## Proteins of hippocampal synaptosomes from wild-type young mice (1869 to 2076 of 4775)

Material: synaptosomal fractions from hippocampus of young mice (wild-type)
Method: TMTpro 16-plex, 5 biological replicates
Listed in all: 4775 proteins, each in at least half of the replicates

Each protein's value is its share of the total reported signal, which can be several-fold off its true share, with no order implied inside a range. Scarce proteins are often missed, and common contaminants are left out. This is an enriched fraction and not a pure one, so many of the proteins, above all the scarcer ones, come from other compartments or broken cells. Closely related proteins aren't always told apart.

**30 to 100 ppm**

| gene | protein name | usual location |
| --- | --- | --- |
| Abcd2 | ATP-binding cassette sub-family D member 2 | peroxisome |
| Abl2 | Tyrosine-protein kinase ABL2 | cytoplasm and cytoskeleton |
| Acat2 | Acetyl-CoA acetyltransferase, cytosolic | cytoplasm and cytosol |
| Ache | Acetylcholinesterase | synapse and secreted |
| Acsl4 | Long-chain-fatty-acid--CoA ligase 4 | mitochondrion and peroxisome |
| Acsl5/Acsl1 | Long-chain-fatty-acid--CoA ligase 5 | mitochondrion and endoplasmic reticulum |
| Adcy3 | Adenylate cyclase type 3 | cell membrane and cell projection |
| Adcy5 | Adenylate cyclase type 5 | cell membrane and cell projection |
| Adgrb2/Adgrb3 | Adhesion G protein-coupled receptor B2 | cell membrane and secreted |
| Adgrb3 | Adhesion G protein-coupled receptor B3 | cell membrane |
| Agap1 | Arf-GAP with GTPase, ANK repeat and PH domain-containing protein 1 | cytoplasm |
| Agpat5 | 1-acyl-sn-glycerol-3-phosphate acyltransferase epsilon | endoplasmic reticulum and nucleus |
| Ankfy1 | Rabankyrin-5 | cytoplasm and endosome membrane |
| Anp32a | Acidic leucine-rich nuclear phosphoprotein 32 family member A | nucleus and cytoplasm |
| Ap3s1 | AP-3 complex subunit sigma-1 | Golgi and cytoplasmic vesicle membrane |
| Appl2 | DCC-interacting protein 13-beta | early endosome membrane and nucleus |
| Arhgef12 | Rho guanine nucleotide exchange factor 12 | cytoplasm and membrane |
| Arl15 | ADP-ribosylation factor-like protein 15 |  |
| Arl3 | ADP-ribosylation factor-like protein 3 | Golgi and cytoplasm |
| Asl | Argininosuccinate lyase |  |
| Atg7 | Ubiquitin-like modifier-activating enzyme ATG7 | cytoplasm and preautophagosomal structure |
| Atp5pd | ATP synthase peripheral stalk subunit d, mitochondrial | mitochondrion |
| Atp6v1f | V-type proton ATPase subunit F | cytoplasmic vesicle and secretory vesicle |
| Bcas1 | Breast carcinoma-amplified sequence 1 homolog | cytoplasm |
| Btbd17 | BTB/POZ domain-containing protein 17 | secreted |
| Bzw1 | eIF5-mimic protein 2 |  |
| Camkk2 | Calcium/calmodulin-dependent protein kinase kinase 2 | nucleus and cytoplasm |
| Cbarp | Voltage-dependent calcium channel beta subunit-associated regulatory protein | cytoplasmic vesicle and secretory vesicle |
| Ccdc22 | Coiled-coil domain-containing protein 22 | endosome and cytoplasm |
| Ccdc51 | Mitochondrial potassium channel | mitochondrion |
| Celsr2 | Cadherin EGF LAG seven-pass G-type receptor 2 | cell membrane |
| Chm | Rab proteins geranylgeranyltransferase component A 1 | cytoplasm and cytosol |
| Chmp7 | Charged multivesicular body protein 7 | cytoplasm and nucleus |
| Cnot1 | CCR4-NOT transcription complex subunit 1 | cytoplasm and p-body |
| Cntnap5a | Contactin-associated protein like 5-1 | membrane |
| Cope | Coatomer subunit epsilon | cytoplasm and Golgi |
| Cpt1a | Carnitine O-palmitoyltransferase 1, liver isoform | mitochondrion |
| Cracd | Capping protein-inhibiting regulator of actin dynamics | cytoplasm and cytosol |
| Daam2/Daam1 | Disheveled-associated activator of morphogenesis 2 |  |
| Dap3 | Small ribosomal subunit protein mS29 | mitochondrion |
| Dcakd | Dephospho-CoA kinase domain-containing protein |  |
| Dgki | Diacylglycerol kinase iota | cell projection and axon |
| Dgkq | Diacylglycerol kinase theta | cytoplasm and cytosol |
| Dnajb1 | DnaJ homolog subfamily B member 1 | cytoplasm and nucleus |
| Dnajb12 | DnaJ homolog subfamily B member 12 | endoplasmic reticulum and nucleus |
| Dnajb4 | DnaJ homolog subfamily B member 4 | cytoplasm and cell membrane |
| Dnajc3 | DnaJ homolog subfamily C member 3 | endoplasmic reticulum |
| Dtna | Dystrobrevin alpha | cytoplasm and synapse |
| Dtymk | Thymidylate kinase |  |
| Ech1 | Delta(3,5)-Delta(2,4)-dienoyl-CoA isomerase, mitochondrial | mitochondrion and peroxisome |
| Ecsit | Evolutionarily conserved signaling intermediate in Toll pathway, mitochondrial | cytoplasm and nucleus |
| Eif3b | Eukaryotic translation initiation factor 3 subunit B | cytoplasm and stress granule |
| Eif5 | Eukaryotic translation initiation factor 5 | cytoplasm |
| Elavl4 | ELAV-like protein 4 | cytoplasm and perikaryon |
| Emc2 | ER membrane protein complex subunit 2 | endoplasmic reticulum |
| Emc7 | Endoplasmic reticulum membrane protein complex subunit 7 | endoplasmic reticulum |
| Eno3/Eno2 | Beta-enolase | cytoplasm |
| Epha7 | Ephrin type-A receptor 7 | cell membrane |
| Ephb2 | Ephrin type-B receptor 2 | cell membrane and cell projection |
| Exoc3 | Exocyst complex component 3 | cytoplasm and perinuclear region |
| Exoc6b | Exocyst complex component 6B |  |
| Fam114a2 | Protein FAM114A2 |  |
| FAM120A | Constitutive coactivator of PPAR-gamma-like protein 1 | cytoplasm and cell membrane |
| Fam131b | Protein FAM131B |  |
| Fam98b | Protein FAM98B | nucleus and cytoplasm |
| Fbxl20 | F-box/LRR-repeat protein 20 | cytoplasm |
| Fdxr | NADPH:adrenodoxin oxidoreductase, mitochondrial | mitochondrion |
| Fibp | Acidic fibroblast growth factor intracellular-binding protein | nucleus and endomembrane system |
| Flna | Filamin-A | cytoplasm and cell cortex |
| Fsd1 | Fibronectin type III and SPRY domain-containing protein 1 | cytoplasm and cytoskeleton |
| Fus | RNA-binding protein FUS | nucleus |
| Gcc2 | GRIP and coiled-coil domain-containing protein 2 | cytoplasm and Golgi |
| Gclc | Glutamate--cysteine ligase catalytic subunit |  |
| Gps1 | COP9 signalosome complex subunit 1 | cytoplasm and nucleus |
| Gpt2 | Alanine aminotransferase 2 |  |
| Gramd1b | Protein Aster-B | endoplasmic reticulum and cell membrane |
| Grb2 | Growth factor receptor-bound protein 2 | nucleus and cytoplasm |
| Grik2/Grik3 | Glutamate receptor ionotropic, kainate 2 | cell membrane and postsynaptic cell membrane |
| Gsr | Glutathione reductase, mitochondrial | mitochondrion and cytoplasm |
| Hars2/Hars1 | Histidine--tRNA ligase, mitochondrial | mitochondrion |
| Hax1 | HCLS1-associated protein X-1 | mitochondrion and endoplasmic reticulum |
| Hccs | Holocytochrome c-type synthase | mitochondrion and membrane |
| Hexa | Beta-hexosaminidase subunit alpha | lysosome |
| Hk3/Hk2/Hk1 | Hexokinase-3 |  |
| Hnrnph2/Hnrnph1 | Heterogeneous nuclear ribonucleoprotein H2 | nucleus and nucleoplasm |
| Hsd17b8 | (3R)-3-hydroxyacyl-CoA dehydrogenase | mitochondrion |
| Inpp5j | Phosphatidylinositol 4,5-bisphosphate 5-phosphatase A | cytoplasm |
| Isoc2a | Isochorismatase domain-containing protein 2A | cytoplasm and nucleus |
| Jph1 | Junctophilin-1 | cell membrane and endoplasmic reticulum |
| Jph4 | Junctophilin-4 | cell membrane and endoplasmic reticulum |
| Kcnd2 | A-type voltage-gated potassium channel KCND2 | cell membrane and cell projection |
| Kcnd3 | A-type voltage-gated potassium channel KCND3 | cell membrane and sarcolemma |
| Kpna4/Kpna3 | Importin subunit alpha-3 | cytoplasm and nucleus |
| Lgi2 | Leucine-rich repeat LGI family member 2 | secreted |
| Lxn | Latexin | cytoplasm |
| Lyn/Hck/Yes1/… | Tyrosine-protein kinase Lyn | cell membrane and nucleus |
| Map4k3 | Mitogen-activated protein kinase kinase kinase kinase 3 |  |
| Marcksl1 | MARCKS-related protein | cytoplasm and cytoskeleton |
| Mark4 | MAP/microtubule affinity-regulating kinase 4 | cytoplasm and cytoskeleton |
| Mcat | Malonyl-CoA-acyl carrier protein transacylase, mitochondrial | mitochondrion |
| Mogs | Mannosyl-oligosaccharide glucosidase | endoplasmic reticulum |
| Mpdz | Multiple PDZ domain protein | cell membrane and apical cell membrane |
| Mrpl2 | Large ribosomal subunit protein uL2m | mitochondrion |
| Mrpl39 | Large ribosomal subunit protein mL39 | mitochondrion |
| Mrps22 | Small ribosomal subunit protein mS22 | mitochondrion |
| Mrps27 | Small ribosomal subunit protein mS27 | cytoplasm and mitochondrion |
| Mrps30 | Large ribosomal subunit protein mL65 | mitochondrion |
| Mtmr9 | Myotubularin-related protein 9 | cytoplasm and cell projection |
| Naa15 | N-alpha-acetyltransferase 15, NatA auxiliary subunit | cytoplasm and nucleus |
| Nampt | Nicotinamide phosphoribosyltransferase | nucleus and cytoplasm |
| Ndufa11 | NADH dehydrogenase [ubiquinone] 1 alpha subcomplex subunit 11 | mitochondrion |
| Ndufaf1 | Complex I intermediate-associated protein 30, mitochondrial | mitochondrion |
| Ndufaf3 | NADH dehydrogenase [ubiquinone] 1 alpha subcomplex assembly factor 3 | nucleus and mitochondrion |
| Ndufb3 | NADH dehydrogenase [ubiquinone] 1 beta subcomplex subunit 3 | mitochondrion |
| Nisch | Nischarin | cell membrane and cytoplasm |
| Nme1 | Nucleoside diphosphate kinase A | cytoplasm and nucleus |
| Npm1 | Nucleophosmin | nucleus and nucleolus |
| Odr4 | Protein odr-4 homolog | membrane |
| Oplah | 5-oxoprolinase | cytoplasm and cytosol |
| Palm3 | Paralemmin-3 | cytoplasm and cell membrane |
| Pam | Peptidyl-glycine alpha-amidating monooxygenase | cytoplasmic vesicle and secretory vesicle membrane |
| Pde4a | 3',5'-cyclic-AMP phosphodiesterase 4A | cytoplasm and cytosol |
| Pdk2/Pdk3 | [Pyruvate dehydrogenase (acetyl-transferring)] kinase isozyme 2, mitochondrial | mitochondrion |
| Pdp1 | [Pyruvate dehydrogenase [acetyl-transferring]]-phosphatase 1, mitochondrial | mitochondrion |
| Pdpk1 | 3-phosphoinositide-dependent protein kinase 1 | cytoplasm and nucleus |
| Plcl2 | Inactive phospholipase C-like protein 2 | cytoplasm |
| Plppr3 | Phospholipid phosphatase-related protein type 3 | membrane |
| Pon2 | Serum paraoxonase/arylesterase 2 | membrane |
| Ppm1b | Protein phosphatase 1B | cytoplasm and cytosol |
| Ppp1r13b | Apoptosis-stimulating of p53 protein 1 | cytoplasm and nucleus |
| Ppp6r2 | Serine/threonine-protein phosphatase 6 regulatory subunit 2 | cytoplasm |
| Prex1 | Phosphatidylinositol 3,4,5-trisphosphate-dependent Rac exchanger 1 protein | cytoplasm and cytosol |
| Prkag2/Prkag1 | 5'-AMP-activated protein kinase subunit gamma-2 |  |
| Prnp | Major prion protein | cell membrane and Golgi |
| Prrc2a | Protein PRRC2A | cytoplasm and nucleus |
| Prxl2b | Prostamide/prostaglandin F synthase | cytoplasm and cytosol |
| Ptcd3 | Small ribosomal subunit protein mS39 | mitochondrion |
| Ptpn9 | Tyrosine-protein phosphatase non-receptor type 9 | cytoplasm |
| Ptprf/Ptprs/Ptprd | Receptor-type tyrosine-protein phosphatase F | membrane |
| Qars1 | Glutamine--tRNA ligase | cytoplasm and cytosol |
| Qrsl1 | Glutamyl-tRNA(Gln) amidotransferase subunit A, mitochondrial | mitochondrion |
| Rab24 | Ras-related protein Rab-24 | cytoplasm and cytosol |
| Rab30 | Ras-related protein Rab-30 | membrane and Golgi |
| Rabgap1l | Rab GTPase-activating protein 1-like | early endosome and Golgi |
| Rabl2/Dmxl2/Dmxl1 | Rab-like protein 2A |  |
| Rap1a | Ras-related protein Rap-1A | cell membrane and cell junction |
| Reep1 | Receptor expression-enhancing protein 1 | membrane and mitochondrion |
| Rnf14 | E3 ubiquitin-protein ligase RNF14 | cytoplasm and nucleus |
| Rnmt | mRNA cap guanine-N(7) methyltransferase | nucleus |
| Rock1/Rock2 | Rho-associated protein kinase 1 | cytoplasm and cytoskeleton |
| Rpl12 | Large ribosomal subunit protein uL11 | cytoplasm |
| Rpl17 | Large ribosomal subunit protein uL22 | cytoplasm |
| Rpl22 | Large ribosomal subunit protein eL22 | cytoplasm |
| Rpl27a | Large ribosomal subunit protein uL15 | cytoplasm |
| Rps11 | Small ribosomal subunit protein uS17 | cytoplasm and nucleus |
| Rps14 | Small ribosomal subunit protein uS11 | cytoplasm and nucleus |
| Rps16 | Small ribosomal subunit protein uS9 | cytoplasm and nucleus |
| Rps23 | Small ribosomal subunit protein uS12 | cytoplasm and cytosol |
| Rps5 | Small ribosomal subunit protein uS7 | cytoplasm and nucleus |
| Rptor | Regulatory-associated protein of mTOR | cytoplasm and lysosome |
| RTRAF | RNA transcription, translation and transport factor protein | nucleus and cytoplasm |
| Ryr3 | Ryanodine receptor 3 | sarcoplasmic reticulum membrane |
| Scfd2 | Sec1 family domain-containing protein 2 |  |
| Scp2 | Sterol carrier protein 2 | cytoplasm and peroxisome |
| Sdhc | Succinate dehydrogenase cytochrome b560 subunit, mitochondrial | mitochondrion |
| Sema7a | Semaphorin-7A | cell membrane |
| Sestd1 | SEC14 domain and spectrin repeat-containing protein 1 |  |
| Set | Protein SET | cytoplasm and cytosol |
| Setd7 | Histone-lysine N-methyltransferase SETD7 | nucleus and chromosome |
| Sez6l2 | Seizure 6-like protein 2 | cell membrane and endoplasmic reticulum |
| Skp1 | S-phase kinase-associated protein 1 |  |
| Slc25a20 | Mitochondrial carnitine/acylcarnitine carrier protein | mitochondrion |
| Slc25a42 | Mitochondrial coenzyme A transporter SLC25A42 | mitochondrion |
| Slc30a3 | Probable proton-coupled zinc antiporter SLC30A3 | cytoplasmic vesicle and secretory vesicle |
| Slc9a1 | Sodium/hydrogen exchanger 1 | cell membrane and basolateral cell membrane |
| Sord | Sorbitol dehydrogenase | mitochondrion and cell projection |
| Spcs2 | Signal peptidase complex subunit 2 | endoplasmic reticulum |
| Speg | Striated muscle-specific serine/threonine-protein kinase | nucleus |
| Srpk2 | SRSF protein kinase 2 | cytoplasm and nucleus |
| Ssr1 | Translocon-associated protein subunit alpha | endoplasmic reticulum |
| Stim1 | Stromal interaction molecule 1 | cell membrane and endoplasmic reticulum |
| Stmn3 | Stathmin-3 | Golgi and cell projection |
| Stum | Protein stum homolog | membrane |
| Stx16 | Syntaxin-16 | Golgi |
| Stxbp6 | Syntaxin-binding protein 6 | cytoplasm and membrane |
| Svop | Synaptic vesicle 2-related protein | cytoplasmic vesicle and secretory vesicle |
| Tacc1 | Transforming acidic coiled-coil-containing protein 1 | cytoplasm and nucleus |
| Tamm41 | Phosphatidate cytidylyltransferase, mitochondrial | mitochondrion |
| Tars3 | Threonine--tRNA ligase 2, cytoplasmic | cytoplasm and nucleus |
| Tiprl | TIP41-like protein | cytoplasm |
| Tm9sf2 | Transmembrane 9 superfamily member 2 | endosome membrane and Golgi |
| Tmed9 | Transmembrane emp24 domain-containing protein 9 | endoplasmic reticulum and Golgi |
| Tmem63b | Mechanosensitive cation channel TMEM63B | cell membrane and endoplasmic reticulum |
| Tmem9b | Transmembrane protein 9B | lysosome and early endosome membrane |
| Trappc12 | Trafficking protein particle complex subunit 12 | endoplasmic reticulum and nucleus |
| Ttll12 | Tubulin--tyrosine ligase-like protein 12 | cytoplasm and midbody |
| Uba3 | NEDD8-activating enzyme E1 catalytic subunit |  |
| Ube2k | Ubiquitin-conjugating enzyme E2 K | cytoplasm |
| Ube2m | NEDD8-conjugating enzyme Ubc12 |  |
| Ubxn4 | UBX domain-containing protein 4 | endoplasmic reticulum and nucleus |
| Unc5a | Netrin receptor UNC5A | cell membrane and membrane raft |
| Upf1 | Regulator of nonsense transcripts 1 | cytoplasm and p-body |
| Vamp7 | Vesicle-associated membrane protein 7 | cytoplasmic vesicle and secretory vesicle membrane |
| Vipas39 | Spermatogenesis-defective protein 39 homolog | cytoplasm and cytoplasmic vesicle |
| Vps33b | Vacuolar protein sorting-associated protein 33B | late endosome membrane and lysosome |
| Vps4a | Vacuolar protein sorting-associated protein 4A | late endosome membrane and midbody |
| Wdr44 | WD repeat-containing protein 44 | cytoplasm and cytosol |
| Zmpste24 | CAAX prenyl protease 1 homolog | endoplasmic reticulum and nucleus |